== DNAJA1 – DnaJ homolog subfamily A member 1 in Gallus gallus [A0A1L1RZR2] ==

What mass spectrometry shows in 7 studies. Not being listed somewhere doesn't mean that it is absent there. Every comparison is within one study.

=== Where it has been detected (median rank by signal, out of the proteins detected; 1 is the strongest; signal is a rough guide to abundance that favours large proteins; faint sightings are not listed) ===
  bursa of Fabricius (Gallus gallus with Reticuloendotheliosis virus); rank 880 of 5600 (1 study)
  chondrogenic micromass culture; rank 1600 of 5900 (1 study)
  DT40 cells; rank 1700 of 5100 (2 studies, 1100 to 2200)
  midbrain; rank 2200 of 5800 (1 study)
  brain; rank 3100 of 6300 (1 study)
  liver; rank 2900 of 5300 (1 study)

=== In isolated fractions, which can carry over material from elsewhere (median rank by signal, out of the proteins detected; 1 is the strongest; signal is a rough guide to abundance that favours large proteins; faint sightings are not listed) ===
  DT40 cells, chromatin; rank 1500 of 5700 (1 study)